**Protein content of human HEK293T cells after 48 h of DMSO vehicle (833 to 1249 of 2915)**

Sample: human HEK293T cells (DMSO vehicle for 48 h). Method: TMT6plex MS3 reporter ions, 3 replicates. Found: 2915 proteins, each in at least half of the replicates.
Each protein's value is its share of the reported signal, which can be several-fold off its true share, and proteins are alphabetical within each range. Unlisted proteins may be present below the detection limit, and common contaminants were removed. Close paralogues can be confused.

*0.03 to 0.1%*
gene	accession
A8KA74	A8KA74
ABCF1	Q8NE71
ANP32B	Q92688
AP3D1	O14617
B4E0L0	B4E0L0
COX7C	P15954
CTNNB1	P35222
DDX23	A0A024R0Z3
ELOB	Q15370
HACD3	Q9P035
hCG_19665	A0A024QZF1
HSDL2	Q6YN16
HSPA4L	O95757
LSM7	Q9UK45
MRPS9	P82933
PSMB5	P28074
RBM26	Q5T8P6
RPS25	P62851
SH3GL1	Q99961
SRP68	Q9UHB9
TIAL1	Q01085
TRA2A	Q13595
UHRF1	A0A087WTW0

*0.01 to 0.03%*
symbol	protein_id
A0A109NGN6	A0A109NGN6
A0A140VJK1	A0A140VJK1
A0A140VJK2	A0A140VJK2
A0A140VJT8	A0A140VJT8
A0A140VJZ1	A0A140VJZ1
A0A140VK69	A0A140VK69
A3R0T7	A3R0T7
A8K2U2	A8K2U2
A8K335	A8K335
A8K4K9	A8K4K9
A8K588	A8K588
A8K7T4	A8K7T4
A8K800	A8K800
A8K885	A8K885
A8K9E1	A8K9E1
A8KA19	A8KA19
ABCB7	O75027
ABHD10	Q9NUJ1
ACAD9	Q9H845
ACOX1	A0A024R8L7
ACSL3	A0A024R497
ACTR1A	P61163
ACTR3	A0A024RAI1
AFDN	P55196
AK3	Q7Z4Y4
ALDH5A1	P51649
ALDH7A1	P49419
ANAPC7	Q9UJX3
AP1B1	Q10567
AP2A1	O95782
APOA1BP	B4DP80
ARCN1	B0YIW6
ARF3	P61204
ARHGDIA	J3QQX2
ARHGEF2	V9GYM8
ARID1A	A0A0S2Q0B1
ARL6IP5	A0A024R371
ARPC2	Q53R19
ARPC4	P59998
ATAD3A	Q9NVI7
ATL3	Q6DD88
ATP2B1	P20020
ATP5MC2	Q06055
ATP5MG	O75964
ATP5PF	P18859
B2R6J3	B2R6J3
B2R739	B2R739
B2R7C2	B2R7C2
B2R7I0	B2R7I0
B2RB23	B2RB23
B2RDG1	B2RDG1
B2RDQ3	B2RDQ3
B3KM36	B3KM36
B3KML1	B3KML1
B3KMS0	B3KMS0
B3KNI2	B3KNI2
B4DLM8	B4DLM8
B4DPD5	B4DPD5
B4DR36	B4DR36
B6E4X6	B6E4X6
B7Z6Q5	B7Z6Q5
BASP1	P80723
BAZ1A	Q9NRL2
BCAS2	O75934
BCL2L2	Q92843
BLMH	Q13867
BMS1	Q14692
BOLA2	A0A087WZT3
BRD4	O60885
BYSL	Q13895
C1orf57	Q5TDE9
CA2	P00918
CAST	A0A024RAN2
CBS	P35520
CCDC124	Q96CT7
CCDC86	Q9H6F5
CDK5RAP3	Q96JB5
CENPV	Q7Z7K6
CHTOP	Q9Y3Y2
CIAPIN1	Q6FI81
CISD2	Q8N5K1
CKMT1A	P12532
CLPB	Q9H078
CLPTM1	O96005
CLTB	P09497
CLUH	O75153
CNBP	P62633
CNDP2	Q96KP4
CNN3	Q15417
COMT	B8XPJ8
COPS4	D6RFN0
CORO1C	Q9ULV4
COX5B	P10606
COX6B1	P14854
COX6C	P09669
CPOX	P36551
CPSF6	Q16630
CRNKL1	Q9BZJ0
CSNK2B	Q5SRQ6
CSTB	Q76LA1
CTBP2	P56545
CTCF	P49711
CYC1	P08574
CYFIP1	Q7L576
CYP51A1	Q16850
DAP3	P51398
DCTN1	E7EX90
DCTPP1	Q9H773
DCXR	Q7Z4W1
DDX10	Q13206
DDX24	Q9GZR7
DDX47	Q9H0S4
DHFR	A0A024RAQ3
DIAPH1	A0A0G2JH68
DKFZp667H197	Q69YJ7
DLAT	A0A024R3D8
DNAJC7	Q99615
DNM2	P50570
DNMT1	A0A024R7E3
DPYSL2	A0A1C7CYX9
DUT	P33316
E5KT65	E5KT65
E9KL30	E9KL30
ECH1	Q13011
ECI1	P42126
EEA1	Q15075
EED	O75530
EEF1E1	O43324
EIF3K	Q9UBQ5
EIF4H	Q15056
EIF5	P55010
EMC1	Q8N766
EPHX1	R4SBI6
EXOSC6	Q5RKV6
EXOSC8	Q96B26
FAF2	Q96CS3
FIP1L1	Q6UN15
FKBP8	Q14318
FLOT2	E7EMK3
FSCN1	Q16658
GCSH	P23434
GDI1	P31150
GEMIN5	Q8TEQ6
GLS	O94925
GNAI2	P04899
GPS1	Q13098
GRHPR	Q9UBQ7
GRSF1	Q12849
H3C1	P68431
HADH	E9PF18
hCG_2011153	A0A024R1D6
HDGFL2	Q7Z4V5
HEL-216	V9HW78
HEL-S-102	V9HW43
HEL-S-132P	V9HWC4
HEL-S-303	V9HW44
HEL-S-71	V9HW41
HEL32	V9HWA6
HELLS	A0A0B4J1V9
HEXB	P07686
HIBCH	Q6NVY1
HINT2	Q9BX68
HM13	Q8TCT9
HMGN2	P05204
HMOX2	A0A087WT44
HNRNPH2	P55795
HSD17B12	D3DR22
HUWE1	A0A024R9W5
IDE	P14735
IGF2BP3	O00425
ISOC1	Q96CN7
JTV1	A0A024QZY1
JUP	A0A024R1X8
KCTD12	A0A140VJM4
KDM1A	O60341
KPNA1	P52294
KPNA3	A0A024RDV7
KRI1	Q8N9T8
LARP1	Q6PKG0
LMAN1	A0A024R2A7
LSM6	P62312
MAGED2	A0A024R9Y7
MAGT1	A0A087WU53
MCCC2	Q9HCC0
MCTS1	Q9ULC4
MESD	Q14696
METAP1	P53582
MIF	P14174
MIX23	Q4VC31
MLEC	Q14165
MPHOSPH10	O00566
MRE11	P49959
MRPL19	P49406
MRPL22	J3KQY1
MRPL37	S4R369
MRPL39	Q9NYK5
MRPL44	A0A024R473
MRPS12	A0A024R0H2
MRPS15	P82914
MRPS16	Q9Y3D3
MRPS22	P82650
MRPS27	Q92552
MRPS28	A0A0S2Z5H0
MRPS7	J3QLS3
MTA1	Q13330
MTHFD2	P13995
MTPAP	Q9NVV4
MYL12A	J3QRS3
NAA50	Q9GZZ1
NCBP3	Q53F19
NCKAP1	Q9Y2A7
NCOA5	Q9HCD5
NDUFA10	E7ESZ7
NDUFA5	A0A024R745
NDUFA7	Q32Q14
NDUFA9	Q16795
NDUFAF4	Q9P032
NDUFS2	O75306
NDUFS3	O75489
NDUFS8	O00217
NDUFV1	P49821
NEFM	P07197
NIP7	Q9Y221
NME1	P15531
NMT1	P30419
NOL6	Q9H6R4
NT5DC2	Q9H857
NUDT19	A8MXV4
NUDT5	A6NFX8
NUP153	A0A024QZW7
NUP160	Q12769
NUP37	Q8NFH4
NUP58	Q9BVL2
NUP85	Q9BW27
OGDH	Q02218
OPA1	O60313
OXCT1	P55809
PACSIN2	Q9UNF0
PBEF1	A0A024R718
PBRM1	Q86U86
PCYOX1	Q9UHG3
PDS5B	Q9NTI5
PFAS	A8K8N7
PFDN2	Q9UHV9
PFKM	P08237
PFKP	Q01813
PGAM5	Q96HS1
PGRMC2	O15173
PHF5A	A0A024R1U2
POLR1A	B7ZKR9
POLR1B	Q9H9Y6
POLR1C	O15160
POLR2A	A0A087WWE2
POLR2B	P30876
PPA2	Q9H2U2
PPIG	Q13427
PPP2CB	P62714
PREB	Q9HCU5
PRPF31	Q8WWY3
PRPF4B	A0A024QZY5
PRPSAP2	A0A024QYY3
PSMB2	P49721
PSMB3	P49720
PSMB4	P28070
PSMB6	P28072
PSMD10	O75832
PSPC1	Q8WXF1
PTGES2	Q9H7Z7
PTGES3	B3KUY2
PTPN1	P18031
PWP1	Q13610
Q71UA4	Q71UA4
Q8N7G1	Q8N7G1
Q9Y3E8	Q9Y3E8
RAB10	P61026
RAB18	Q9NP72
RAB1B	Q9H0U4
RAB35	Q15286
RAB8A	A0A024R7I3
RAD21	A0A024R9J0
RAE1	P78406
RBM15	Q96T37
RBM17	Q96I25
RBM22	Q9NW64
RBM34	P42696
RECQL	P46063
REXO4	Q9GZR2
RNF2	Q99496
RNPEP	Q7RU04
RNPS1	D3DU92
RO60	P10155
RPL19	P84098
RPL22	P35268
RPL37	P61927
RPL38	A0A024R8P8
RPLP1	Q6FG99
RPS15	K7ELC2
RPS23	A8K517
RPS26	P62854
RPS27	P42677
RPS28	B2R4R9
RRP15	Q9Y3B9
RRS1	Q15050
RTN4	Q9NQC3
SACM1L	Q9NTJ5
SAE1	A0A024R0R4
SAMM50	Q9Y512
SART1	O43290
SBDS	A0A087X020
SCARB2	A0A024RDG6
SCML2	Q9UQR0
SCO2	O43819
SDHB	P21912
SEC13	P55735
SEC22B	O75396
SEC61A1	B4DR61
SEH1L	Q96EE3
SENP3	Q9H4L4
SEPTIN11	Q9NVA2
SEPTIN2	Q15019
SF3B4	Q15427
SF3B5	Q9BWJ5
SH3GLB1	A0A087WW40
SHINC3	A6QKW0
SIN3A	Q96ST3
SLC16A1	P53985
SLC25A4	A0A0S2Z3H3
SLIRP	Q9GZT3
SLTM	A0A024R5X3
SMARCA1	B7ZLQ5
SMARCC2	F8VXC8
SMARCD2	Q92925
SMCHD1	A6NHR9
SNRPC	A0A0A0MRR7
SNRPD1	P62314
SNRPE	P62304
SNRPG	P62308
SOAT1	P35610
SOD2	A0A0C4DFU2
SPCS2	E9PI68
SPCS3	D3DP46
SPG20	A0A024RDV9
SRP9	P49458
SRSF11	Q05519
SSR1	P43307
SSR4	P51571
STT3B	Q8TCJ2
STUB1	Q9UNE7
STXBP3	O00186
SUCLA2	E5KS55
SUCLG2	Q96I99
SUMO4	Q6EEV6
SUPT6H	Q7KZ85
TARS2	Q9BW92
TCEA1	A0A1W2PPZ5
TEX10	Q9NXF1
THYN1	A0A024R3M1
TIMM13	Q9Y5L4
TIMM8A	O60220
TIMM8B	G3XAN8
TMED2	Q15363
TMED9	A0A024R7M0
TMEM214	Q6NUQ4
TMEM43	Q9BTV4
TMX1	Q9H3N1
TOR1AIP1	J3KN66
TRIP12	Q14669
TSN	Q15631
TTLL12	A0A024R4U3
TXNDC12	O95881
UFL1	O94874
UNC45A	A0A1W2PNX8
UPF1	Q92900
UQCRFS1	P47985
USO1	O60763
USP9X	Q93008
UTP11	Q9Y3A2
UTP18	Q9Y5J1
V9GZN0	V9GZN0
VAPA	Q9P0L0
VBP1	D3DWY7
VIRMA	Q69YN4
WARS1	P23381
WBP11	Q9Y2W2
WDR5	P61964
XPO7	E7ESC6
YES1	J3QRU1
YLPM1	P49750
ZC3H11A	O75152
ZC3H14	Q6PJT7
ZC3HAV1	Q7Z2W4
ZMPSTE24	O75844
ZMYM3	A6NHB5
ZRANB2	O95218